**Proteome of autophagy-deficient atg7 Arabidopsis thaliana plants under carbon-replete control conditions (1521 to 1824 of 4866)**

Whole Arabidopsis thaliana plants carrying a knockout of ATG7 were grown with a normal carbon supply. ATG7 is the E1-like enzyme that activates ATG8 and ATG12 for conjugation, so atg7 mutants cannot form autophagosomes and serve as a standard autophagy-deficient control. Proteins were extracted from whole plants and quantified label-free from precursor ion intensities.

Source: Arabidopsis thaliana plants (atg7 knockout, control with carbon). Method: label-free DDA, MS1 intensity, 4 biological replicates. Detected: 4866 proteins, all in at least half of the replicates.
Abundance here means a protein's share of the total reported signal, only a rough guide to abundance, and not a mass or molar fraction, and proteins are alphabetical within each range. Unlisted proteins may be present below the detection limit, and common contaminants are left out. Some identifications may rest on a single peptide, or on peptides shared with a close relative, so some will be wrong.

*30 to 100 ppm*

| gene | protein |
| --- | --- |
| 4CLL9 | 4-coumarate--CoA ligase-like 9 |
| ABCI7 | Protein ABCI7, chloroplastic |
| ABCI8 | Iron-sulfur cluster assembly SufBD family protein ABCI8, chloroplastic |
| ADF1 | Actin-depolymerizing factor 1 |
| ADT2 | Arogenate dehydratase/prephenate dehydratase 2, chloroplastic |
| AGAL3 | Alpha-galactosidase 3 |
| AGD5 | ADP-ribosylation factor GTPase-activating protein AGD5 |
| AGD9 | Probable ADP-ribosylation factor GTPase-activating protein AGD9 |
| AHA1 | ATPase 1, plasma membrane-type |
| AHASS2 | Acetolactate synthase small subunit 2, chloroplastic |
| AK1 | Aspartokinase 1, chloroplastic |
| AMI1 | Amidase 1 |
| AP4M | AP-4 complex subunit mu |
| APA2 | Aspartic proteinase A2 |
| APR1 | 5'-adenylylsulfate reductase 1, chloroplastic |
| ARGAH2 | Arginase 2, chloroplastic/mitochondrial |
| At1g02150 | Pentatricopeptide repeat-containing protein At1g02150 |
| AT1G03110.1 | tRNA modification 82 |
| At1g06900 | Nardilysin-like |
| At1g07660 | Histone H4 |
| At1g11360 | UspA domain-containing protein |
| AT1G17100.1 | cytosolic heme (tetrapyrrole) binding protein 1, haem-binding protein 1 |
| At1g17220 | Translation initiation factor IF-2, chloroplastic |
| At1g21680 | DPP6 N-terminal domain-like protein |
| At1g22430 | Alcohol dehydrogenase-like 1 |
| At1g28350 | Tyrosine--tRNA ligase 2, cytoplasmic |
| At1g28500 | Putative UPF0725 protein At1g28500 |
| AT1G29310.1 |  |
| At1g29350 | RNA polymerase II degradation factor-like protein (DUF1296) |
| At1g29670 | GDSL esterase/lipase At1g29670 |
| At1g36280 | Adenylosuccinate lyase |
| AT1G36390.2 | Chloroplast GrpE 2 |
| At1g43560 | Thioredoxin Y2, chloroplastic |
| At1g50920 | Nucleolar GTP-binding protein 1 |
| At1g52670 | biotin/lipoyl attachment domain containing 2, BCCP-Like Protein 1 |
| At1g64710 | Alcohol dehydrogenase-like 4 |
| At1g66680 | AR401 |
| AT1G70770.1 |  |
| At1g73180 | Eukaryotic translation initiation factor 2A |
| At1g77550 | At1g77550 |
| At1g77710 | Ubiquitin-fold modifier 1 |
| At1g79990 | Coatomer subunit beta'-1 |
| At2g02050 | NADH dehydrogenase [ubiquinone] 1 beta subcomplex subunit 7 |
| At2g03820 | Nonsense-Mediated mRNA Decay 3 |
| At2g07020 | RING-type E3 ubiquitin transferase |
| At2g17340 | Damage-control phosphatase At2g17340 |
| At2g21270 | ubiquitin fusion degradation 1 |
| At2g21385 | unknown protein. |
| At2g22400 | Uncharacterized protein At2g22400 |
| At2g25310 | ER membrane protein complex subunit-like protein (DUF2012) |
| At2g26780 | ARM repeat superfamily protein |
| At2g29340 | Tropinone reductase homolog At2g29340 |
| At2g33255 | Haloacid dehalogenase-like hydrolase domain-containing protein At2g33255 |
| At2g33590 | CCR(Cinnamoyl coA:NADP oxidoreductase)-like 1 |
| At2g34560 | conserved in ciliated species and in the land plants 1 |
| At2g35810 | Ureidoglycolate hydrolase |
| At2g42690 | Phospholipase A1-IIdelta |
| At2g43945 | Cysteine sulfinate desulfinase/cysteine desulfurase and related enzymes |
| At2g44920 | Thylakoid lumenal 15 kDa protein 1, chloroplastic |
| At2g45990 | Ribosomal RNA small subunit methyltransferase G |
| At3g02740 | Peptidase A1 domain-containing protein |
| At3g07230 | Wound-induced basic protein |
| AT3G07480.1 | mitochondrial complex I ferredoxin |
| AT3G07720.1 |  |
| At3g11780 | MD-2-related lipid recognition domain-containing protein / ML domain-containing protein |
| AT3G12670.1 | CTP synthase 2, embryo defective 2742 |
| At3g15450 | Aluminum induced protein with YGL and LRDR motifs |
| At3g20370 | TRAF-like family protein |
| At3g21140 | Pyridoxamine 5'-phosphate oxidase family protein |
| AT3G23570.2 |  |
| At3g47110 | Putative receptor-like protein kinase At3g47110 |
| At3g51140 | DnaJ (DUF3353) |
| At3g56130 | biotin/lipoyl attachment domain containing 1, BCCP-Like Protein 3 |
| At4g01870 | TolB protein-like protein |
| At4g02860 | D-amino acid racemase2 |
| At4g13720 | Inosine triphosphate pyrophosphatase |
| At4g18440 | Adenylosuccinate lyase |
| At4g20440 | small nuclear ribonucleoprotein associated protein B |
| At4g21105 | Cytochrome-c oxidase/ electron carrier |
| At4g21110 | AT4g21110/F7J7_50 |
| At4g22690 | cytochrome P450, family 706, subfamily A, polypeptide 1 |
| At4g29670 | Thioredoxin-like 2-2, chloroplastic |
| At4g30010 | AT4g30010/F6G3_40 |
| At4g33640 | Costars family protein At4g33640 |
| At4g37210 | NUCLEAR AUTOANTIGENIC SPERM PROTEIN |
| At5g01650 | MIF/D-DT-like 2 |
| At5g10160 | 3-hydroxyacyl-[acyl-carrier-protein] dehydratase |
| At5g11560 | ER membrane protein complex subunit 1 |
| At5g11680 | Classical AGP protein |
| At5g11770 | NADH dehydrogenase [ubiquinone] iron-sulfur protein 7, mitochondrial |
| At5g13560 | At5g13560 |
| At5g13980 | Probable alpha-mannosidase At5g13980 |
| At5g15870 | glucan endo-1,3-beta-D-glucosidase |
| At5g18400 | Anamorsin homolog |
| At5g19680 | Protein phosphatase 1 regulatory inhibitor subunit PPP1R7 homolog |
| At5g20400 | (thale cress) hypothetical protein |
| At5g27410 | Branched-chain-amino-acid aminotransferase-like protein 2 |
| AT5G43960.1 |  |
| At5g45170 | Haloacid dehalogenase-like hydrolase (HAD) superfamily protein |
| At5g45510 | Probable disease resistance protein At5g45510 |
| At5g47890 | NADH dehydrogenase [ubiquinone] 1 alpha subcomplex subunit 2 |
| At5g49710 | At5g49710 |
| At5g51830 | Probable fructokinase-7 |
| AT5G52210.1 | GTP-binding protein 1 |
| At5g54750 | Trafficking protein particle complex subunit |
| At5g64030 | Probable methyltransferase PMT26 |
| At5g64130 | (thale cress) hypothetical protein |
| ATG8A | Autophagy-related protein 8a |
| ATHX | Thioredoxin X, chloroplastic |
| BAM1 | Beta-amylase 1, chloroplastic |
| BAM3 | Beta-amylase 3, chloroplastic |
| BGLU26 | Beta-glucosidase 26, peroxisomal |
| BGLU42 | Beta-glucosidase 42 |
| BIG3 | Brefeldin A-inhibited guanine nucleotide-exchange protein 3 |
| BOB1 | Protein BOBBER 1 |
| BOU | Mitochondrial carnitine/acylcarnitine carrier-like protein |
| BRO1 | Vacuolar-sorting protein BRO1 |
| BRR2A | DExH-box ATP-dependent RNA helicase DExH12 |
| BXL6 | Probable beta-D-xylosidase 6 |
| CBR1 | NADH--cytochrome b5 reductase 1 |
| CBSX2 | CBS domain-containing protein CBSX2, chloroplastic |
| CDKA-1 | Cyclin-dependent kinase A-1 |
| CHI-B | Basic endochitinase B |
| CHI1 | Chalcone--flavanone isomerase 1 |
| CHLI2 | Magnesium-chelatase subunit ChlI-2, chloroplastic |
| CHS | Chalcone synthase |
| CLPP2 | ATP-dependent Clp protease proteolytic subunit 2, mitochondrial |
| COX2 | Cytochrome c oxidase subunit 2 |
| COX5B-2 | Cytochrome c oxidase subunit 5b-2, mitochondrial |
| CP31B | RNA-binding protein CP31B, chloroplastic |
| CPA | N-carbamoylputrescine amidase |
| CPK3 | Calcium-dependent protein kinase 3 |
| CRD1 | Magnesium-protoporphyrin IX monomethyl ester [oxidative] cyclase, chloroplastic |
| CRY2 | Cryptochrome-2 |
| CSE | Caffeoylshikimate esterase |
| CSN2 | COP9 signalosome complex subunit 2 |
| CSP1 | Cold shock protein 1 |
| CXE5 | Probable carboxylesterase 5 |
| CYCLASE2 | Cyclase-like protein 2 |
| CYP19-4 | Peptidyl-prolyl cis-trans isomerase CYP19-4 |
| CYP28 | Peptidyl-prolyl cis-trans isomerase CYP28, chloroplastic |
| CYP83A1 | Cytochrome P450 83A1 |
| CYSD1 | Bifunctional L-3-cyanoalanine synthase/cysteine synthase D1 |
| CYSD2 | Bifunctional L-3-cyanoalanine synthase/cysteine synthase D2 |
| CYTB5-C | Cytochrome B5 isoform C |
| DAAT | D-amino-acid transaminase, chloroplastic |
| DEGP7 | Protease Do-like 7 |
| DRP3A | Dynamin-related protein 3A |
| DXS | 1-deoxy-D-xylulose-5-phosphate synthase, chloroplastic |
| EIF4B3 | Eukaryotic translation initiation factor 4B3 |
| EIF6-2 | Eukaryotic translation initiation factor 6-2 |
| ELF5A-3 | Eukaryotic translation initiation factor 5A-3 |
| FAH | Fumarylacetoacetase |
| FAP3 | Fatty-acid-binding protein 3, chloroplastic |
| FDC1 | Ferredoxin C 1, chloroplastic |
| FIB1 | rRNA 2'-O-methyltransferase fibrillarin 1 |
| FKFBP | 6-phosphofructo-2-kinase/fructose-2,6-bisphosphatase |
| FLA13 | Fasciclin-like arabinogalactan protein 13 |
| FLS5 | Probable flavonol synthase 5 |
| FMT | Clustered mitochondria protein |
| FSD2 | Superoxide dismutase [Fe] 2, chloroplastic |
| FSD3 | Superoxide dismutase [Fe] 3, chloroplastic |
| FTRC | Ferredoxin-thioredoxin reductase catalytic chain, chloroplastic |
| FTSH5 | ATP-dependent zinc metalloprotease FTSH 5, chloroplastic |
| GAPCP2 | Glyceraldehyde-3-phosphate dehydrogenase GAPCP2, chloroplastic |
| GASA1 | Gibberellin-regulated protein 1 |
| GATA | Glutamyl-tRNA(Gln) amidotransferase subunit A, chloroplastic/mitochondrial |
| GC6 | Golgin candidate 6 |
| GET3A | ATPase GET3A |
| GGH2 | Gamma-glutamyl hydrolase 2 |
| GH3.17 | Indole-3-acetic acid-amido synthetase GH3.17 |
| GLTP1 | Glycolipid transfer protein 1 |
| GPX8 | Probable glutathione peroxidase 8 |
| GRXS14 | Monothiol glutaredoxin-S14, chloroplastic |
| GSTL2 | Glutathione S-transferase L2, chloroplastic |
| GSTT1 | Glutathione S-transferase T1 |
| GSTU8 | Glutathione S-transferase U8 |
| HEN2 | DExH-box ATP-dependent RNA helicase DExH10 |
| HEXO1 | Beta-hexosaminidase 1 |
| HIPP09 | Heavy metal-associated isoprenylated plant protein 9 |
| HISN2 | Histidine biosynthesis bifunctional protein hisIE, chloroplastic |
| HPD | 4-hydroxyphenylpyruvate dioxygenase |
| HSP90-1 | Heat shock protein 90-1 |
| HST | Shikimate O-hydroxycinnamoyltransferase |
| HXK1 | Hexokinase-1 |
| I-2 | Protein phosphatase inhibitor 2 |
| IDH2 | Isocitrate dehydrogenase [NAD] regulatory subunit 2, mitochondrial |
| IDH6 | Isocitrate dehydrogenase [NAD] catalytic subunit 6, mitochondrial |
| IGPS | Indole-3-glycerol phosphate synthase, chloroplastic |
| ILL4 | IAA-amino acid hydrolase ILR1-like 4 |
| IMPL1 | Phosphatase IMPL1, chloroplastic |
| IPP1 | Isopentenyl-diphosphate Delta-isomerase I, chloroplastic |
| IVD | Isovaleryl-CoA dehydrogenase, mitochondrial |
| JAL11 | Jacalin-related lectin 11 |
| JAL41 | Jacalin-related lectin 41 |
| KAS | 3-oxoacyl-[acyl-carrier-protein] synthase, mitochondrial |
| LGALDH | L-galactose dehydrogenase |
| LHCB3 | Chlorophyll a-b binding protein 3, chloroplastic |
| LON1 | Lon protease homolog 1, mitochondrial |
| LSM2 | Sm-like protein LSM2 |
| LSM6B | Sm-like protein LSM36B |
| LYSA1 | Diaminopimelate decarboxylase 1, chloroplastic |
| MCCA | Methylcrotonoyl-CoA carboxylase subunit alpha, mitochondrial |
| MDH2 | Malate dehydrogenase 2, cytoplasmic |
| MEFG2 | Elongation factor G-2, mitochondrial |
| MFP2 | Peroxisomal fatty acid beta-oxidation multifunctional protein MFP2 |
| MKK2 | Mitogen-activated protein kinase kinase 2 |
| MORF8 | Multiple organellar RNA editing factor 8, chloroplastic/mitochondrial |
| MPK4 | Mitogen-activated protein kinase 4 |
| MSBP1 | Membrane steroid-binding protein 1 |
| NAD9 | NADH dehydrogenase [ubiquinone] iron-sulfur protein 3 |
| NBR1 | Protein NBR1 homolog |
| NFS2 | Cysteine desulfurase 1, chloroplastic |
| NLP2 | Deaminated glutathione amidase, chloroplastic/cytosolic |
| OEP161 | Outer envelope pore protein 16-1, chloroplastic |
| OEP163 | Outer envelope pore protein 16-3, chloroplastic/mitochondrial |
| OVA7 | Serine--tRNA ligase, chloroplastic/mitochondrial |
| PAE2 | Proteasome subunit alpha type-5-B |
| PAP6 | Plastid-lipid-associated protein 6, chloroplastic |
| PBB1 | Proteasome subunit beta type-7-A |
| PBD1 | Proteasome subunit beta type-2-A |
| PCMP-H33 | Pentatricopeptide repeat-containing protein At2g29760, chloroplastic |
| PCS1 | Glutathione gamma-glutamylcysteinyltransferase 1 |
| PDX11 | Pyridoxal 5'-phosphate synthase subunit PDX1.1 |
| PETE | Plastocyanin minor isoform, chloroplastic |
| PFD5 | Prefoldin subunit 5 |
| PFP-BETA2 | Pyrophosphate--fructose 6-phosphate 1-phosphotransferase subunit beta 2 |
| PGDH3 | D-3-phosphoglycerate dehydrogenase 3, chloroplastic |
| PIP1-3 | Aquaporin PIP1-3 |
| PIP2-7 | Aquaporin PIP2-7 |
| PKP3 | Plastidial pyruvate kinase 3, chloroplastic |
| PMD2 | Peroxisomal and mitochondrial division factor 2 |
| PME51 | Probable pectinesterase/pectinesterase inhibitor 51 |
| PPD5 | PsbP domain-containing protein 5, chloroplastic |
| PRMT11 | Protein arginine N-methyltransferase 1.1 |
| PRMT13 | Probable histone-arginine methyltransferase 1.3 |
| PRP8A | Pre-mRNA-processing-splicing factor 8A |
| psaA | Photosystem I P700 chlorophyll a apoprotein A1 |
| PSAE1 | Photosystem I reaction center subunit IV A, chloroplastic |
| PSAE2 | Photosystem I reaction center subunit IV B, chloroplastic |
| PSAL | Photosystem I reaction center subunit XI, chloroplastic |
| psbE | Cytochrome b559 subunit alpha |
| psbH | Photosystem II reaction center protein H |
| PSBS | Photosystem II 22 kDa protein, chloroplastic |
| PSP | Phosphoserine phosphatase, chloroplastic |
| PUR2 | Phosphoribosylamine--glycine ligase, chloroplastic |
| PUR7 | Phosphoribosylaminoimidazole-succinocarboxamide synthase, chloroplastic |
| PYD3 | Beta-ureidopropionase |
| QCR9 | Cytochrome b-c1 complex subunit 9, mitochondrial |
| RABD1 | Ras-related protein RABD1 |
| RCCR | Red chlorophyll catabolite reductase, chloroplastic |
| RER4 | Protein RETICULATA-RELATED 4, chloroplastic |
| RGTA1 | Geranylgeranyl transferase type-2 subunit alpha 1 |
| RH22 | DEAD-box ATP-dependent RNA helicase 22 |
| RIBA1 | Bifunctional riboflavin biosynthesis protein RIBA 1, chloroplastic |
| RP1 | Pyruvate, phosphate dikinase regulatory protein 1, chloroplastic |
| RPL12B | Large ribosomal subunit protein uL11y |
| RPL13 | Large ribosomal subunit protein uL13c |
| RPL13AD | Large ribosomal subunit protein uL13w |
| rpl32 | Large ribosomal subunit protein bL32c |
| rpl33 | Large ribosomal subunit protein bL33c |
| RPL34 | Large ribosomal subunit protein bL34c |
| RPL34C | Large ribosomal subunit protein eL34x |
| RPL35 | Large ribosomal subunit protein bL35c |
| RPN13 | 26S proteasome regulatory subunit RPN13 |
| RPN1B | 26S proteasome non-ATPase regulatory subunit 2 homolog B |
| RPN2 | Dolichyl-diphosphooligosaccharide--protein glycosyltransferase subunit 2 |
| RPN2B | 26S proteasome non-ATPase regulatory subunit 1 homolog B |
| rpoA | DNA-directed RNA polymerase subunit alpha |
| rps12-A | Small ribosomal subunit protein uS12cz/uS12cy |
| RPS31 | Small ribosomal subunit protein bTHXc |
| RUB1 | Ubiquitin-NEDD8-like protein RUB1 |
| S-ACP-DES6 | Stearoyl-[acyl-carrier-protein] 9-desaturase 6, chloroplastic |
| SAD2 | Importin beta-like SAD2 |
| SDH6 | Succinate dehydrogenase subunit 6, mitochondrial |
| SDR1 | (+)-neomenthol dehydrogenase |
| SEC13B | Protein transport protein SEC13 homolog B |
| SG1 | protein SLOW GREEN 1, chloroplastic |
| SKL2 | Probable inactive shikimate kinase like 2, chloroplastic |
| SMG7L | Nonsense-mediated mRNA decay factor SMG7-like |
| SNF4 | Sucrose nonfermenting 4-like protein |
| SOQ1 | Protein SUPPRESSOR OF QUENCHING 1, chloroplastic |
| SPR1 | Protein SPIRAL1 |
| SRK2D | Serine/threonine-protein kinase SRK2D |
| SS1 | Starch synthase 1, chloroplastic/amyloplastic |
| THA2 | Probable low-specificity L-threonine aldolase 2 |
| THF1 | Protein THYLAKOID FORMATION 1, chloroplastic |
| THIC | Phosphomethylpyrimidine synthase, chloroplastic |
| TMN12 | Transmembrane 9 superfamily member 12 |
| TOM40-1 | Mitochondrial import receptor subunit TOM40-1 |
| TOPP1 | Serine/threonine-protein phosphatase PP1 isozyme 1 |
| UBP1C | Oligouridylate-binding protein 1C |
| UCRY | Cytochrome b-c1 complex subunit 10, mitochondrial |
| UGE3 | Bifunctional UDP-glucose 4-epimerase and UDP-xylose 4-epimerase 3 |
| UGT71B7 | UDP-glycosyltransferase 71B7 |
| UGT75D1 | UDP-glycosyltransferase 75D1 |
| VHA-B2 | V-type proton ATPase subunit B2 |
| VHA-c4 | V-type proton ATPase subunit c4 |
| VPS26A | Vacuolar protein sorting-associated protein 26A |
| VSR4 | Vacuolar-sorting receptor 4 |
| WEB1 | Protein WEAK CHLOROPLAST MOVEMENT UNDER BLUE LIGHT 1 |
| WHY3 | Single-stranded DNA-binding protein WHY3, chloroplastic |
| XDH1 | Xanthine dehydrogenase 1 |
| XTH6 | Probable xyloglucan endotransglucosylase/hydrolase protein 6 |